Collagen alpha-1(XII) chain (Col12a1) in Mus musculus

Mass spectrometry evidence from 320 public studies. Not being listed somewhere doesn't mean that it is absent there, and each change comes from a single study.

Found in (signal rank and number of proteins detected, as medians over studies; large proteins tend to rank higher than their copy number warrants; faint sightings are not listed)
periodontal ligament  #1 of 500 (1 study)
lung fibroblasts  #5 of 7100 (1 study)
cornea (Mus musculus with Homo sapiens)  #3 of 830 (1 study)
fibroblasts  #10 of 7900 (1 study)
tendon  #8 of 2300 (3 studies, 2 to 19)
cornea  #8 of 1000 (2 studies, 4 to 13)
forepaw  #19 of 3500 (1 study)
pancreatic ductal adenocarcinoma xenograft (Homo sapiens with Mus musculus)  #19 of 2800 (1 study)
humerus  #7 of 240 (1 study)
flexor digitorum brevis muscle  #33 of 1700 (1 study)
embryo head  #76 of 7400 (1 study)
hepatocellular carcinoma tumor  #56 of 1100 (1 study)
diaphragm  #130 of 6100 (1 study)
back skin  #110 of 3600 (1 study)
cortical astrocytes  #150 of 6500 (1 study)
pulmonary artery smooth muscle cells  #90 of 2200 (1 study)
middle cerebral artery  #85 of 1100 (1 study)
muscle-tendon junction  #160 of 3400 (1 study)
mammary xenograft tumor (Homo sapiens with Mus musculus)  #260 of 8100 (1 study)
aortic arch  #120 of 1700 (1 study)
back skin dermis  #130 of 1900 (1 study)
intestinal smooth muscle  #100 of 960 (1 study)
cecum  #220 of 4200 (1 study)
ear dermis  #150 of 2000 (1 study)
calvarial osteoblasts  #250 of 4800 (1 study)
extensor digitorum longus muscle  #240 of 3400 (2 studies, 87 to 400)
soleus muscle  #290 of 4200 (7 studies, 89 to 740)
podocytes  #410 of 7400 (1 study)
peripheral nerve  #260 of 2900 (1 study)
pericytes  #350 of 5000 (1 study)
skin  #270 of 2600 (4 studies, 14 to 480)
ileum  #320 of 3800 (2 studies, 150 to 500)
amniotic fluid  #120 of 530 (1 study)
embryonic fibroblasts  #440 of 6400 (20 studies, middle half 140 to 680)
muscle  #350 of 3500 (2 studies, 300 to 400)
quadriceps muscle  #340 of 3100 (3 studies, 180 to 890)
urine  #160 of 610 (5 studies, 62 to 210)
triceps brachii muscle  #280 of 2000 (1 study)
colon (Mus musculus with Citrobacter rodentium)  #440 of 4700 (1 study)
dorsal root ganglion  #580 of 7900 (3 studies, 140 to 600)
blood myeloid cells  #500 of 6000 (1 study)
plantaris muscle  #120 of 300 (1 study)
sciatic nerve  #610 of 5500 (6 studies, 66 to 790)
jejunum  #630 of 5400 (3 studies, 490 to 1900)
proximal colon  #660 of 5900 (1 study)
thoracic aorta  #770 of 7900 (1 study)
tenocytes  #700 of 6200 (1 study)
colon  #510 of 3300 (12 studies, middle half 280 to 1000)
CLU177 cells  #570 of 4100 (1 study)
small mesenteric artery  #290 of 1100 (1 study)
skeletal muscle  #510 of 3200 (14 studies, middle half 240 to 860)
kidney (Mus musculus with Mouse kidney parvovirus)  #420 of 2100 (1 study)
stomach  #850 of 7700 (3 studies, 670 to 1000)
aorta  #620 of 4000 (4 studies, 430 to 1100)
TtT/GF cells  #440 of 2000 (1 study)
tibialis anterior muscle  #440 of 2000 (3 studies, 440 to 560)
MC3T3 cells  #220 of 480 (1 study)
distal colon  #830 of 6000 (1 study)
circle of Willis  #680 of 4000 (1 study)
nucleus pulposus  #730 of 4300 (1 study)
paw skin  #940 of 6900 (2 studies, 920 to 960)
lymph node fibroblastic reticular cells  #600 of 2800 (1 study)
C2C12 myotubes  #710 of 3700 (4 studies, 170 to 2000)
fetal liver HSPCs  #720 of 3800 (1 study)
cecal submucosal edema  #540 of 2100 (1 study)
intestinal villus  #410 of 1000 (1 study)
intestinal crypt (Paneth cell-enriched)  #410 of 1000 (1 study)
colon epithelium (Mus musculus with Citrobacter rodentium)  #1000 of 6300 (1 study)
muscle stem cells  #1100 of 6900 (1 study)
superior mesenteric artery  #650 of 2400 (1 study)
ovary  #1100 of 6900 (2 studies, 260 to 2000)
femur  #830 of 3700 (2 studies, 48 to 1600)
cortical GFP-negative cells  #860 of 3900 (2 studies, 660 to 1100)
large intestine  #1200 of 7300 (1 study)
testis  #1000 of 5200 (7 studies, 160 to 3800)
MPC3 cells  #710 of 2500 (1 study)
gastrocnemius muscle  #740 of 2700 (7 studies, 240 to 1700)
synovial fluid  #680 of 2000 (1 study)
ascites  #610 of 1500 (2 studies, 590 to 630)
small intestine  #1300 of 6000 (2 studies, 880 to 1600)
spleen  #1400 of 7000 (8 studies, middle half 500 to 2100)
blood serum  #530 of 950 (2 studies, 480 to 590)
blood plasma  #580 of 1100 (5 studies, 190 to 930)
aortic root  #890 of 2400 (1 study)
glomerulus  #1300 of 5000 (4 studies, 690 to 2100)
cardiac outflow tract  #1500 of 6200 (1 study)
colon epithelial cells  #1700 of 7300 (2 studies, 640 to 2700)
cochlea  #720 of 1300 (1 study)
calvaria  #1400 of 4600 (1 study)
bronchoalveolar lavage fluid  #900 of 1900 (2 studies, 350 to 1500)
N9 microglia  #1700 of 6300 (1 study)
cerebrospinal fluid  #930 of 1900 (3 studies, 900 to 1200)
lung  #1700 of 6300 (14 studies, middle half 660 to 2100)
NSC-34 cells  #1800 of 6300 (1 study)
lung tumor  #1700 of 5500 (1 study)
spinal cord neural stem cells  #1700 of 5400 (1 study)
NIH-3T3 cells  #1700 of 5300 (4 studies, 1400 to 3600)
intestine  #1900 of 6000 (4 studies, 940 to 2600)
bone marrow  #2000 of 6200 (3 studies, 1500 to 4100)
prostate  #1500 of 3100 (2 studies, 1400 to 1500)
skeletal muscle fibers  #1100 of 1800 (1 study)
cerebral microvessels  #1300 of 2300 (1 study)
gonadal adipose tissue  #2200 of 6400 (1 study)
kidney glomerulus  #2600 of 8800 (1 study)
pelvis  #2200 of 6100 (1 study)
MEF cells  #2200 of 5100 (1 study)
visceral adipose tissue  #2500 of 6300 (2 studies, 1500 to 3500)
kidney  #2500 of 6000 (15 studies, middle half 1300 to 3100)
MH22a cells  #2500 of 6300 (1 study)
olfactory bulb  #2200 of 4800 (2 studies, 1100 to 3400)
liver  #2600 of 6000 (20 studies, middle half 1600 to 3600)
granulosa cells  #1900 of 3200 (1 study)
glomeruli  #3400 of 9700 (1 study)
3T3-L1 adipocytes  #1900 of 3000 (1 study)
subcutaneous adipose tissue  #3400 of 8700 (1 study)
neuroblastoma tumor  #3300 of 8200 (2 studies, 3100 to 3400)
forearm bone  #2900 of 6400 (1 study)
epididymal white adipose tissue  #2700 of 5500 (4 studies, 86 to 4100)
heart  #2600 of 5000 (4 studies, 880 to 3200)
lens  #2200 of 3200 (1 study)
C2C12 cells  #3300 of 7200 (1 study)
brown adipose tissue  #3100 of 6000 (4 studies, 1800 to 3800)
thymus  #3500 of 7900 (2 studies, 2800 to 4200)
subcutaneous white adipose tissue  #3500 of 7100 (2 studies, 2700 to 4400)
skin fibroblasts  #3200 of 5400 (1 study)
hepatocytes  #3800 of 7100 (2 studies, 3700 to 3800)
nucleus accumbens  #3500 of 5400 (1 study)
brain  #4000 of 6900 (12 studies, middle half 2500 to 4300)
adipose tissue  #3900 of 6500 (1 study)
prefrontal cortex  #3900 of 6200 (1 study)
IMG microglial cells  #4500 of 7300 (1 study)
cerebellum  #4300 of 6300 (2 studies, 4200 to 4400)
cerebral cortex  #5200 of 8600 (1 study)
cultured microglia  #4800 of 7000 (1 study)
retina  #5100 of 7700 (1 study)
intestinal epithelial cells  #5000 of 7300 (1 study)

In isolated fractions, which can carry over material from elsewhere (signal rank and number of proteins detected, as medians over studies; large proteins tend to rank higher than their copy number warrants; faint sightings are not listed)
mouse embryonic fibroblasts, extracellular vesicles  #1 of 380 (1 study)
SCLC cells, extracellular vesicles  #4 of 2300 (1 study)
C2C12 myotubes, culture medium  #3 of 1200 (1 study)
MC3T3-E1 cells, matrix vesicles  #14 of 1600 (1 study)
MC3T3-E1 osteoblasts, extracellular vesicles  #9 of 650 (1 study)
tail tendon, soluble fraction  #18 of 2600 (1 study)
dermal fibroblasts, extracellular matrix  #4 of 110 (1 study)
reprogrammed hepatocytes, culture medium  #16 of 1700 (1 study)
tail tendon, high salt/SDS extract  #17 of 1100 (1 study)
dermal fibroblasts, culture medium  #14 of 510 (3 studies, 11 to 39)
3T3-J2 fibroblasts, culture medium  #29 of 1100 (1 study)
HEp3 xenograft tumor, extracellular matrix (Homo sapiens with Mus musculus)  #12 of 180 (1 study)
C2C12 cells, extracellular vesicles  #30 of 540 (1 study)
astrocytes, culture medium  #76 of 3400 (1 study)
pancreas, extracellular matrix-enriched fraction  #50 of 1200 (1 study)
Renca cells, extracellular vesicles  #47 of 840 (1 study)
pancreatic stellate cells, culture medium  #29 of 260 (1 study)
urinary bladder, integral membranes  #95 of 1800 (1 study)
embryonic fibroblasts, chromatin gradient fraction 4  #160 of 1900 (1 study)
pancreas, soluble fraction  #260 of 4000 (1 study)
triceps brachii muscle, myofibrillar fraction  #93 of 460 (1 study)
prostate dorsolateral lobe, extracellular matrix  #160 of 1200 (1 study)
fibroblasts, culture medium  #210 of 1900 (2 studies, 110 to 300)
brain endothelial cells, extracellular vesicles  #360 of 4900 (1 study)
skeletal muscle, insoluble fraction  #220 of 1800 (1 study)
embryonic fibroblasts, membranes  #340 of 3700 (1 study)
primary myoblasts, cytoplasm  #480 of 3800 (1 study)
skeletal muscle, myofibrillar fraction  #290 of 1100 (1 study)
embryonic fibroblasts, chromatin gradient fraction 3  #290 of 990 (1 study)
bone marrow-derived dendritic cells, phagosomes  #460 of 2300 (1 study)
cortical cultures, culture medium  #630 of 2500 (1 study)
lung, extracellular vesicles  #660 of 2600 (1 study)
brain endothelial cells, culture medium  #580 of 2000 (1 study)
liver, extracellular matrix  #700 of 2800 (1 study)
skeletal muscle, soluble fraction  #740 of 3100 (1 study)
early differentiated embryonic stem cells, chromatin  #970 of 4200 (1 study)
spinal cord, insoluble fraction  #960 of 3800 (1 study)
heart, membranes  #1400 of 4900 (1 study)

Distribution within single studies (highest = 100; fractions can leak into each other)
kidney 100, liver 48, brain 35
intestinal smooth muscle 100, intestinal villus 27, intestinal crypt (Paneth cell-enriched) 23
tendon 100, muscle-tendon junction 17, skeletal muscle 4
kidney 100, liver 49, brain 49
stomach 100, liver 60, lung 55, large intestine 51, down to brain 12
sciatic nerve 100, dorsal root ganglion 93, paw skin 56, dorsal spinal cord 9
olfactory bulb 100, cerebellum 55, hippocampus 47, frontal cortex 36, down to tectum 29
fractions of 4T1 cells: small extracellular vesicles 100, motile vesicles 41, blebbisomes 17, 2800 g pellet 6, down to large extracellular vesicles 3

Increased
low-quality vs standard-quality feeder layer, medium at 6 h — conditioned medium of lethally irradiated mouse 3T3-J2 fibroblast feeder cells — 5.8-fold (n=3)
low-quality vs standard-quality feeder layer, medium at 16 h — conditioned medium of lethally irradiated mouse 3T3-J2 fibroblast feeder cells — 3.8-fold (n=3)
trametinib plus nintedanib (3 days) vs untreated — secreted proteins in concentrated culture supernatant of mouse 9091 pancreatic cancer cells — 210-fold (n=3)
trametinib plus nintedanib (7 days) vs untreated — secreted proteins in concentrated culture supernatant of mouse 9091 pancreatic cancer cells — 590-fold (n=3)
day 15 vs day 13 — amniotic fluid of mouse fetuses — 1.7-fold (n=3)
high-fat diet vs normal chow diet — aorta arch of adult male Ldlr-/- mice — 12-fold (n=5)
high-fat diet vs regular chow diet, 3 months — aorta of Ldlr-deficient mice — 2.6-fold (n=4)
high-fat diet vs regular chow diet, 6 months — aorta of Ldlr-deficient mice — 9.4-fold (n=4)
1 µM angiotensin II vs control — small extracellular vesicles from mouse brain endothelial cells — 3.1-fold (n=3)
high-fat diet vs normal chow diet — interscapular brown adipose tissue of mice — 2.7-fold (n=4)
Psme3 siRNA vs control luciferase siRNA — mouse C2C12 myoblast cells — 1.8-fold (n=2)
Zbed6 knockout vs wild type — C2C12 mouse myoblast cells — 5.4-fold
Igf2 GGCT motif deletion vs wild type — C2C12 mouse myoblast cell lysates — 5.9-fold
T-cadherin siRNA vs control siRNA — C2C12 mouse myotubes — 1.6-fold (n=4)
neonatal vs normal-hearing adult — cochleae of male BALB/c mice vs cochleae of adult male BALB/c mice — 5.7-fold (n=3)
C. rodentium-attached vs non-attached cells, wild-type infection at 6 dpi — EpCAM+ colonic epithelial cells sorted from distal colon of C57BL/6 mice — 2.1-fold (n=3)
C. rodentium-attached vs non-attached cells, CRM12 infection at 6 dpi — EpCAM+ colonic epithelial cells sorted from distal colon of C57BL/6 mice — 2-fold (n=3)
CYLD-deficient vs wild-type, day 3 of reprogramming — mouse embryonic fibroblasts and early iPSC colonies during reprogramming with Yamanaka factors — 2.6-fold (n=3)
CLPP siRNA vs control, both treated with 1.5 mM IMT for 48 h — mouse embryonic fibroblasts — 1.5-fold (n=4)
8 weeks high-fat diet vs 8 weeks regular chow — epididymal visceral white adipose tissue of mice — 41-fold (n=5)
4 weeks high-fat diet then 4 weeks chow vs 8 weeks regular chow — epididymal visceral white adipose tissue of mice — 38-fold (n=5)
RDEB vs wild type, 10 weeks old — forepaws of mice — 2.1-fold (n=3)
Bud23 knockout (Mck-Cre) vs Cre-negative littermate control — hearts of 26-day-old Bud23 fl/fl mice — quantified only in Bud23 knockout (n=3)
AAV wild-type Rbm20 vs PBS, in wild-type mice — hearts of mice — 3.5-fold (n=4)
Rbm20-R636Q homozygous (DCM) vs wild type, both given PBS — hearts of mice — 2.1-fold (n=4)
Rbm20 P635L knock-in vs wild type — NP-40 soluble fraction of left ventricles of 14-17 week old mice — 2.1-fold (n=6)
Rbm20 R636Q knock-in vs wild type — NP-40 soluble fraction of left ventricles of 14-17 week old mice — 1.7-fold (n=6)
unilateral ureteral obstruction vs sham operation — kidney of adult mice — 200-fold (n=5)
Pkd1nl/nl vs wild type — extracted fraction of kidneys from mice — quantified only in Pkd1 nl/nl (n=4)
liver-specific Uox knockout vs control — kidney of mice with hepatocyte-specific Uox deletion and control mice — 5-fold (n=6)
CCl4 vs olive oil control — liver of male C57BL/6 mice — 2.3-fold (n=3)
hepatocyte Tsc1 knockout with RagA GTP vs wild type — livers of adult female mice after 24 h fasting — 2.3-fold (n=4)
bleomycin-induced fibrosis at day 28 vs healthy day 0 — lung tissue of mice — 2.7-fold (n=4)
bleomycin vs saline, in Vcan heterozygous mice — lung tissue of mice — 3.6-fold (n=3)
bleomycin (21 days) vs PBS, in wild type — lung of adult C57BL/6J mice — 1.9-fold (n=3)
tirapazamine-resistant subline (kept in 5 µM tirapazamine) vs parental line — mouse MH22a hepatoma cells — 9.3-fold (n=3)
cerulein-induced acute pancreatitis vs sham — pancreas of mice — 2.1-fold (n=6)
ERK inhibitor (24 h) vs DMSO — primary myoblasts isolated from mouse gastrocnemius muscle and expanded in culture — 6.4-fold (n=3)
Pkp2 conditional knockout vs control — right ventricle of mice — 1.4-fold (n=5)
high-fat diet, L-NAME and chronic hypoxia vs standard chow diet — right ventricle of adult mice — 3.5-fold (n=4)
old vs young — back skin of mice — 1.6-fold (n=4)
smooth muscle-specific LRP1 knockout vs wild type — superior mesenteric artery of 14-week-old mice — 7.4-fold (n=4)
embryonic day 14.5 vs embryonic day 12.5 — laser-capture microdissected tail tendon bundles of C57BL/6 mouse embryos — 21-fold (n=3)
corneal abrasion (18 h) vs basal, in Pax6+/- mutant mice — tears of adult female mice — quantified only in Female mutant abraded (n=5)

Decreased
day 17 vs day 15 — amniotic fluid of mouse fetuses — 7.1-fold (n=3)
12 days after Trypanosoma brucei brucei infection vs before infection, in haptoglobin-knockout mice — blood plasma of haptoglobin-knockout mice — 4.1-fold (n=3)
H. pylori gavage (4 weeks) vs water gavage — serum of mice — 2.2-fold (n=6)
day 3 vs day 0 of reprogramming, wild-type — mouse embryonic fibroblasts and early iPSC colonies during reprogramming with Yamanaka factors — 9.1-fold (n=3)
day 3 vs day 0 of reprogramming, CYLD-deficient — mouse embryonic fibroblasts and early iPSC colonies during reprogramming with Yamanaka factors — 3.4-fold (n=3)
200 nM halofuginone (5 h) vs untreated, in eIF2α S/S cells — mouse embryonic fibroblasts with wild-type eIF2α (S/S) — 2-fold (n=2)
200 nM halofuginone (5 h) vs untreated, in eIF2α A/A cells — mouse embryonic fibroblasts with non-phosphorylatable eIF2α (S51A, A/A) — 1.5-fold (n=2)
Lonp1 siRNA knockdown (48 h) vs non-targeting siRNA — immortalized mouse embryonic fibroblasts — quantified only in control (n=3)
Clpp knockout plus Lonp1 knockdown vs control — immortalized mouse embryonic fibroblasts — quantified only in control (n=3)
Lonp1 siRNA knockdown vs non-targeting siRNA, both in Clpp knockout cells — immortalized mouse embryonic fibroblasts — quantified only in CLPP KO (n=3)
Dmxl1 and Dmxl2 double knockout vs control sgRNA — conditioned Opti-MEM medium (secretome) of doxycycline-induced Cas9 mouse embryonic fibroblasts — 11-fold (n=5)
wild-type Citrobacter rodentium infection vs uninfected — intestinal epithelial cells isolated from the colon of mice — 1.7-fold (n=2)
Coxiella burnetii infection vs uninfected — extracellular vesicles from J774 mouse macrophage cultures — 1.6-fold
4 weeks vs 1 week of age — kidney of C57BL/6J mice — 4.4-fold (n=10)
NPLC0393 vs no NPLC0393, both with CCl4 — liver of male C57BL/6 mice — 2-fold (n=3)
ovariectomy with vehicle vs intact mice with vehicle — MM134 human lobular carcinoma cell xenograft tumours grown intraductally in mouse mammary glands — 2.7-fold (n=5)
osmotic stress (sucrose 450 mosm/L, 24 h) vs control medium, both mock transfected — mouse embryonic fibroblast (MEF) cells — 1.5-fold (n=5)
osmotic stress (sucrose 450 mosm/L, 24 h) vs control medium, both Bpgm knockdown — mouse embryonic fibroblast (MEF) cells — 1.8-fold (n=5)
Erk1 R84H vs wild-type Erk1, day 3 — NIH3T3 mouse fibroblast stable clones expressing human Erk1 — 5.6-fold (n=3)
day 3 vs day 1 after plating, Erk1 R84H — NIH3T3 mouse fibroblast stable clones expressing human Erk1 — 16-fold (n=3)
BB94 vs DMSO — conditioned medium of cultured pancreatic cancer cells derived from KPCP mouse tumors — 2.5-fold (n=3)
siRNA knockdown vs negative control siRNA — cultured NG2-positive pericytes from mouse skin — 1.6-fold (n=3)
imiquimod with vehicle gel vs vehicle gel only — back skin of adult mice — 1.6-fold (n=6)
4 weeks vs 1 week of age — spleen of C57BL/6J mice — 2.1-fold (n=10)

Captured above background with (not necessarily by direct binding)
microcystin-LR beads vs empty beads, double knockout cells — microcystin-LR bead pull-downs from mouse embryonic fibroblasts — 2-fold (n=3)
HDAC6 pull-down in wild-type vs HDAC6 knockout cells, both infected with influenza A virus — anti-HDAC6 pull-downs from mouse fibroblast cells — 34-fold (n=3)
HDAC6 pull-down in wild-type vs HDAC6 knockout cells, both unstressed — anti-HDAC6 pull-downs from mouse fibroblast cells — 3.7-fold (n=3)

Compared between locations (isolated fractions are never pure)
MoVes vs small EVs — extracellular vesicles from mouse 4T1 breast cancer cells — 2.1-fold lower (n=3)
MoVes vs large EVs — extracellular vesicles from mouse 4T1 breast cancer cells — 12-fold higher (n=3)
brain capillary fraction vs whole brain lysate — Mus musculus — 8.6-fold higher (n=4)
GFP-positive interneurons vs GFP-negative cells, both from sham mice — Mus musculus — 2.3-fold lower (n=6)
GFP-positive interneurons vs GFP-negative cells, both sham — Mus musculus — 2.1-fold lower (n=6)
distal vs proximal colon epithelium — Mus musculus — 1.5-fold higher (n=4)
dorsal spinal cord vs dorsal root ganglia — Mus musculus — 9.9-fold lower (n=6)
crypt region (Paneth cell-enriched) vs smooth muscle — laser-capture microdissected regions of mouse small intestine — 4-fold lower (n=3)
kidney vs brain — Mus musculus — 2.8-fold higher (n=2)
kidney vs brain — Mus musculus — 2-fold higher (n=2)
muscle-tendon junction vs central muscle — soleus muscle of mice, dissected into parts — 4.8-fold higher (n=4)
epithelial cell-enriched fraction vs whole jejunum tissue — Mus musculus — 5.1-fold lower (n=9)
tendon vs central muscle — soleus muscle of mice, dissected into parts — 27-fold higher (n=4)
tendon vs muscle-tendon junction — soleus muscle of mice, dissected into parts — 5.1-fold higher (n=4)